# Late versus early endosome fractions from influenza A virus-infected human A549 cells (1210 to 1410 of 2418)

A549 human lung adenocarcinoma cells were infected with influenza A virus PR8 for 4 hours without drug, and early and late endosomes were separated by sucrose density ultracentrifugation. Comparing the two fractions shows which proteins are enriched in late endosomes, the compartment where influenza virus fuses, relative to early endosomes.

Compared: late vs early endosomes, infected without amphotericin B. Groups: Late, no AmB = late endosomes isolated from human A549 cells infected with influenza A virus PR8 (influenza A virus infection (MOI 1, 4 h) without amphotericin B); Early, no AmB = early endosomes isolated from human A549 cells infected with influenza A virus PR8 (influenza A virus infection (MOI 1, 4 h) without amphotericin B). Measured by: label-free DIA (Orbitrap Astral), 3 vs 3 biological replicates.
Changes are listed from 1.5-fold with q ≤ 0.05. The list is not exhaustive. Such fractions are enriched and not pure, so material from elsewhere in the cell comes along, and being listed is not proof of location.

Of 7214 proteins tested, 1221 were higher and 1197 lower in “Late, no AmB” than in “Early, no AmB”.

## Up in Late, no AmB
Oxysterol-binding protein-related protein 9 (OSBPL9) [Q96SU4]: 2.2x; 2-iminobutanoate/2-iminopropanoate deaminase (RIDA) [P52758]: 2.2x; Vacuolar protein sorting-associated protein 18 homolog (VPS18) [Q9P253]: 2.2x; TNF receptor-associated factor 1 (TRAF1) [Q13077]: 2.2x; Dual specificity protein phosphatase 14 (DUSP14) [O95147]: 2.2x; Angiotensinogen (AGT) [P01019]: 2.2x; Acyl-coenzyme A thioesterase 11 (ACOT11) [Q8WXI4]: 2.2x; Protein SCO2 homolog, mitochondrial (SCO2) [O43819]: 2.2x; Involucrin (IVL) [P07476]: 2.2x; Synaptogyrin-2 (SYNGR2) [O43760]: 2.2x; WD repeat-containing protein 11 (WDR11) [Q9BZH6]: 2.2x; WW domain-containing adapter protein with coiled-coil (WAC) [Q9BTA9]: 2.2x; Oxysterol-binding protein-related protein 10 (OSBPL10) [Q9BXB5]: 2.2x; Proton-transporting V-type ATPase complex assembly regulator TMEM9 (TMEM9) [Q9P0T7]: 2.2x; Proteasome subunit alpha type-7 (PSMA7) [O14818]: 2.2x; Proteasome subunit alpha type-6 (PSMA6) [P60900]: 2.2x; DEP domain-containing mTOR-interacting protein (DEPTOR) [Q8TB45]: 2.2x; Chronophin (PDXP) [Q96GD0]: 2.2x; Profilin (PFN2) [C9J0J7]: 2.2x; ATP synthase F(0) complex subunit k, mitochondrial (ATP5MK) [Q96IX5]: 2.2x; Vam6/Vps39-like protein (VPS39) [Q96JC1]: 2.2x; F-box only protein 50 (NCCRP1) [Q6ZVX7]: 2.2x.
Proline-rich AKT1 substrate 1 (AKT1S1) [Q96B36]: 2.2x; Maternal embryonic leucine zipper kinase (MELK) [Q14680]: 2.2x; Neprilysin (MME) [P08473]: 2.2x; Interleukin-1 receptor-associated kinase 1 (IRAK1) [P51617]: 2.2x; Next to BRCA1 gene 1 protein (NBR1) [Q14596]: 2.2x; Cathepsin F (CTSF) [Q9UBX1]: 2.2x; Cystathionine gamma-lyase (CTH) [P32929]: 2.2x; Regulator of chromosome condensation (RCC1) [P18754]: 2.2x; Annexin A3 (ANXA3) [P12429]: 2.2x; Carboxypeptidase D (CPD) [O75976]: 2.2x; Non-histone chromosomal protein HMG-17 (HMGN2) [P05204]: 2.2x; Autophagy protein 5 (ATG5) [Q9H1Y0]: 2.2x; Serine/threonine-protein kinase ULK1 (ULK1) [O75385]: 2.2x; Vacuolar fusion protein CCZ1 homolog B (CCZ1B/CCZ1) [P86790]: 2.2x; Glutathione S-transferase P (GSTP1) [P09211]: 2.2x; Keratocan (KERA) [O60938]: 2.2x; Maspardin (SPG21) [Q9NZD8]: 2.1x; Ubiquitin carboxyl-terminal hydrolase 32 (USP32) [Q8NFA0]: 2.1x; Helicase SRCAP (SRCAP) [Q6ZRS2]: 2.1x; Pleckstrin homology domain-containing family M member 3 (PLEKHM3) [Q6ZWE6]: 2.1x; Lysine-specific demethylase RSBN1L (RSBN1L) [Q6PCB5]: 2.1x; Histone H3-7 (H3-7) [Q5TEC6]: 2.1x.
Store-operated calcium entry regulator STIMATE (STIMATE) [Q86TL2]: 2.1x; E3 ubiquitin-protein ligase UHRF1 (UHRF1) [Q96T88]: 2.1x; E1A-binding protein p400 (EP400) [Q96L91]: 2.1x; Serine/threonine-protein kinase 38 (STK38) [Q15208]: 2.1x; Triacylglycerol hydrolase DDHD2 (DDHD2) [O94830]: 2.1x; E3 ubiquitin-protein ligase NEDD4 (NEDD4) [P46934]: 2.1x; Insulin-like growth factor-binding protein 3 receptor (TMEM219) [Q86XT9]: 2.1x; ADP-sugar pyrophosphatase (NUDT5) [Q9UKK9]: 2.1x; Flotillin-1 (FLOT1) [O75955]: 2.1x; Protein-arginine deiminase type-3 (PADI3) [Q9ULW8]: 2.1x; Acid phosphatase type 7 (ACP7) [Q6ZNF0]: 2.1x; Glutathione peroxidase 1 (GPX1) [P07203]: 2.1x; CUB domain containing protein 1 (A0A0Y0BS51): 2.1x; Transmembrane protein 106C (TMEM106C) [Q9BVX2]: 2.1x; Polyubiquitin-B (UBB/UBC) [P0CG47]: 2.1x; Rab GDP dissociation inhibitor beta (GDI2) [P50395]: 2.1x; Polyprenol dehydrogenase (DHRSX) [Q8N5I4]: 2.1x; Heme-binding protein 2 (HEBP2) [Q9Y5Z4]: 2.1x; Gasdermin-A (GSDMA) [Q96QA5]: 2.1x; Protein KHNYN (KHNYN) [O15037]: 2.1x; Beta-secretase 1 (BACE1) [P56817]: 2.1x; General transcription factor IIH subunit 1 (GTF2H1) [P32780]: 2.1x.
Polyphosphoinositide phosphatase (FIG4) [Q92562]: 2.1x; Sigma intracellular receptor 2 (TMEM97) [Q5BJF2]: 2.1x; Maestro heat-like repeat-containing protein family member 1 (MROH1) [Q8NDA8]: 2.1x; Hamartin (TSC1) [Q92574]: 2.1x; Ribose-5-phosphate isomerase (RPIA) [P49247]: 2.1x; Ataxin-1-like (ATXN1L) [P0C7T5]: 2.1x; Acyl-protein thioesterase 2 (LYPLA2) [O95372]: 2.1x; Fructose-bisphosphate aldolase C (ALDOC) [P09972]: 2.1x; Receptor-interacting serine/threonine-protein kinase 2 (RIPK2) [O43353]: 2.1x; Medium-chain specific acyl-CoA dehydrogenase, mitochondrial (ACADM) [P11310]: 2.1x; Proline-rich protein 12 (PRR12) [Q9ULL5]: 2.1x; Proteasome subunit beta type-5 (PSMB5) [P28074]: 2.1x; Biotinidase (BTD) [P43251]: 2.1x; Proteasome subunit alpha type-2 (PSMA2) [P25787]: 2.1x; Solute carrier family 35 member C2 (SLC35C2) [Q9NQQ7]: 2.1x; Tyrosine-protein kinase BAZ1B (BAZ1B) [Q9UIG0]: 2.1x; Short-chain specific acyl-CoA dehydrogenase, mitochondrial (ACADS) [P16219]: 2.1x; Vacuolar protein sorting-associated protein 33A (VPS33A) [Q96AX1]: 2.1x; Lipid droplet-associated hydrolase (LDAH) [Q9H6V9]: 2.1x; Proteasome subunit beta type-9 (PSMB9) [P28065]: 2.1x; Proteasome subunit beta type-4 (PSMB4) [P28070]: 2.1x; Phosphatidylinositol transfer protein alpha isoform (PITPNA) [Q00169]: 2.1x.
Electron transfer flavoprotein subunit alpha, mitochondrial (ETFA) [P13804]: 2.1x; Isocitrate dehydrogenase [NAD] subunit gamma, mitochondrial (IDH3G) [P51553]: 2.1x; Protein capicua homolog (CIC) [Q96RK0]: 2.1x; Syntaxin-binding protein 1 (STXBP1) [P61764]: 2.1x; Protein Njmu-R1 (C17orf75) [Q9HAS0]: 2.1x; Aldo-keto reductase family 1 member B1 (AKR1B1) [P15121]: 2.1x; Very long-chain specific acyl-CoA dehydrogenase, mitochondrial (ACADVL) [P49748]: 2.1x; Vacuolar protein sorting-associated protein 16 homolog (VPS16) [Q9H269]: 2.1x; Synaptotagmin-like protein 4 (SYTL4) [Q96C24]: 2.1x; N-acetylgalactosamine kinase (GALK2) [Q01415]: 2.1x; Gamma-aminobutyric acid receptor-associated protein (GABARAP) [O95166]: 2.1x; DNA topoisomerase 2-alpha (TOP2A) [P11388]: 2.1x.

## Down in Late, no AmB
Alpha-N-acetyl-neuraminyl-2,3-beta-galactosyl-1,3-N-acetyl-galactosaminide alpha-2,6-sialyltransferase (ST6GALNAC4) [Q9H4F1]: 1.9x; SH3 domain-binding protein 4 (SH3BP4) [Q9P0V3]: 1.9x; Acidic leucine-rich nuclear phosphoprotein 32 family member B (ANP32B) [Q92688]: 1.9x; Rhophilin-1 (RHPN1) [Q8TCX5]: 1.9x; Sulfhydryl oxidase 2 (QSOX2) [Q6ZRP7]: 1.9x; Netrin receptor UNC5D (UNC5D) [Q6UXZ4]: 1.9x; Sorting nexin-8 (SNX8) [Q9Y5X2]: 1.9x; Rho GTPase-activating protein 23 (ARHGAP23) [Q9P227]: 1.9x; Golgi apparatus protein 1 (GLG1) [Q92896]: 1.9x; Microtubule cross-linking factor 1 (MTCL1) [Q9Y4B5]: 1.9x; Eukaryotic translation initiation factor 5B (EIF5B) [O60841]: 1.9x; Protein HEG homolog 1 (HEG1) [Q9ULI3]: 1.9x.
Basal cell adhesion molecule (BCAM) [P50895]: 1.9x; Adenomatous polyposis coli protein (APC) [P25054]: 1.9x; N-acetyllactosaminide beta-1,3-N-acetylglucosaminyltransferase 3 (B3GNT3) [Q9Y2A9]: 1.9x; Protein CMSS1 (CMSS1) [Q9BQ75]: 1.9x; Splicing factor 3A subunit 2 (SF3A2) [Q15428]: 1.9x; Plexin-A3 (PLXNA3) [P51805]: 1.9x; Alkyldihydroxyacetonephosphate synthase, peroxisomal (AGPS) [O00116]: 1.9x; BET1-like protein (BET1L) [Q9NYM9]: 1.9x; Protein FAM241B (FAM241B) [Q96D05]: 1.9x; E3 ubiquitin-protein ligase HECW1 (HECW1) [Q76N89]: 1.9x; Insulin-like growth factor-binding protein 3 (IGFBP3) [P17936]: 1.9x; N-alpha-acetyltransferase 35, NatC auxiliary subunit (NAA35) [Q5VZE5]: 1.9x.
ER membrane protein complex subunit 4 (EMC4) [Q5J8M3]: 1.9x; COMM domain-containing protein 6 (COMMD6) [Q7Z4G1]: 1.9x; rRNA N(6)-adenosine-methyltransferase ZCCHC4 (ZCCHC4) [Q9H5U6]: 1.9x; Large ribosomal subunit protein uL3 (RPL3) [P39023]: 1.9x; Disabled homolog 2 (DAB2) [P98082]: 1.9x; Large ribosomal subunit protein uL1 (RPL10A) [P62906]: 1.9x; cDNA FLJ14554 fis, clone NT2RM2001839, highly similar to Calumenin (B3KNG6): 1.9x; Partitioning defective 6 homolog gamma (PARD6G) [Q9BYG4]: 1.9x; Cell division cycle 5-like protein (CDC5L) [Q99459]: 1.9x; Probable ATP-dependent RNA helicase DDX23 (DDX23) [Q9BUQ8]: 1.9x; Dystonin (DST) [Q03001]: 1.9x; Dedicator of cytokinesis protein 4 (DOCK4) [Q8N1I0]: 1.9x.
Sorting nexin-1 (SNX1) [Q13596]: 1.9x; Leukocyte receptor cluster member 1 (LENG1) [Q96BZ8]: 1.9x; Pleckstrin homology domain-containing family O member 2 (PLEKHO2) [Q8TD55]: 1.9x; Fibronectin type-III domain-containing protein 3A (FNDC3A) [Q9Y2H6]: 1.9x; Small ribosomal subunit protein eS21 (RPS21) [P63220]: 1.9x; Serine/threonine-protein phosphatase PP1-gamma catalytic subunit (PPP1CC) [P36873]: 1.9x; Centrosomal protein of 192 kDa (CEP192) [Q8TEP8]: 1.9x; Ephrin type-A receptor 4 (EPHA4) [P54764]: 1.9x; Beta-1,3-galactosyl-O-glycosyl-glycoprotein beta-1,6-N-acetylglucosaminyltransferase 3 (GCNT3) [O95395]: 1.9x; Exocyst complex component 8 (EXOC8) [Q8IYI6]: 1.9x; Formin-like protein 2 (FMNL2) [Q96PY5]: 1.9x; Sortilin (SORT1) [Q99523]: 1.9x.
Leucine-rich repeat and fibronectin type-III domain-containing protein 4 (LRFN4) [Q6PJG9]: 1.9x; Cytosolic endo-beta-N-acetylglucosaminidase (ENGASE) [Q8NFI3]: 1.9x; Zinc finger protein 593 (ZNF593) [O00488]: 1.9x; Protein transport protein Sec24D (SEC24D) [O94855]: 1.9x; Exostosin-2 (EXT2) [Q93063]: 1.9x; Three-prime repair exonuclease 1 (TREX1) [Q9NSU2]: 1.9x; ATP-binding cassette sub-family A member 2 (ABCA2) [Q9BZC7]: 1.9x; Mitofusin-1 (MFN1) [Q8IWA4]: 1.9x; Protein FAM3C (FAM3C) [Q92520]: 1.9x; Phytanoyl-CoA dioxygenase, peroxisomal (PHYH) [O14832]: 1.9x; Carbohydrate sulfotransferase 12 (CHST12) [Q9NRB3]: 1.9x; Syndecan-1 (SDC1) [P18827]: 1.9x.
Ribonuclease P protein subunit p29 (POP4) [O95707]: 1.9x; Anillin (ANLN) [Q9NQW6]: 1.9x; Nucleolar protein 58 (NOP58) [Q9Y2X3]: 1.9x; Sorting nexin-4 (SNX4) [O95219]: 1.9x; PDZ and LIM domain protein 1 (PDLIM1) [O00151]: 1.9x; Cytoplasmic FMR1-interacting protein 1 (CYFIP1) [Q7L576]: 1.9x; Large ribosomal subunit protein uL22 (RPL17) [P18621]: 1.8x; Small ribosomal subunit protein eS27 (RPS27) [P42677]: 1.8x; Peroxisomal multifunctional enzyme type 2 (HSD17B4) [P51659]: 1.8x; Vacuolar protein sorting-associated protein 8 homolog (VPS8) [Q8N3P4]: 1.8x; Nidogen-2 (NID2) [Q14112]: 1.8x; Large ribosomal subunit protein eL8 (RPL7A) [P62424]: 1.8x.
Monocarboxylate transporter 6 (SLC16A5) [O15375]: 1.8x; Protein numb homolog (NUMB) [P49757]: 1.8x; Probable ATP-dependent RNA helicase DDX47 (DDX47) [Q9H0S4]: 1.8x; Misshapen-like kinase 1 (MINK1) [Q8N4C8]: 1.8x; Nitric oxide synthase-interacting protein (NOSIP) [Q9Y314]: 1.8x; Lysine-rich nucleolar protein 1 (KNOP1) [Q1ED39]: 1.8x; Septin-9 (SEPTIN9) [Q9UHD8]: 1.8x; Coatomer subunit gamma-2 (COPG2) [Q9UBF2]: 1.8x; Dedicator of cytokinesis protein 11 (DOCK11) [Q5JSL3]: 1.8x; Rapamycin-insensitive companion of mTOR (RICTOR) [Q6R327]: 1.8x; Ubiquitin-like FUBI-ribosomal protein eS30 fusion protein (FAU) [P62861]: 1.8x; Pleckstrin homology-like domain family B member 2 (PHLDB2) [Q86SQ0]: 1.8x.
Beta-1,4-galactosyltransferase 3 (B4GALT3) [O60512]: 1.8x; Protein Shroom3 (SHROOM3) [Q8TF72]: 1.8x; MAP7 domain-containing protein 1 (MAP7D1) [Q3KQU3]: 1.8x; Large ribosomal subunit protein eL21 (RPL21) [P46778]: 1.8x; ADP-ribosylation factor 6 (ARF6) [P62330]: 1.8x; A-kinase anchor protein 1, mitochondrial (AKAP1) [Q92667]: 1.8x; F-BAR domain only protein 2 (FCHO2) [Q0JRZ9]: 1.8x; Beta-parvin (PARVB) [Q9HBI1]: 1.8x; Peroxisomal bifunctional enzyme (EHHADH) [Q08426]: 1.8x; Double-stranded RNA-binding protein Staufen homolog 1 (STAU1) [O95793]: 1.8x; Ras suppressor protein 1 (RSU1) [Q15404]: 1.8x; Exocyst complex component 6B (EXOC6B) [Q9Y2D4]: 1.8x.
Lethal(2) giant larvae protein homolog 1 (LLGL1) [Q15334]: 1.8x; Parafibromin (CDC73) [Q6P1J9]: 1.8x; Large ribosomal subunit protein uL18 (Q59GX9): 1.8x; Protein transport protein Sec16A (SEC16A) [O15027]: 1.8x; Transforming growth factor beta receptor type 3 (TGFBR3) [Q03167]: 1.8x.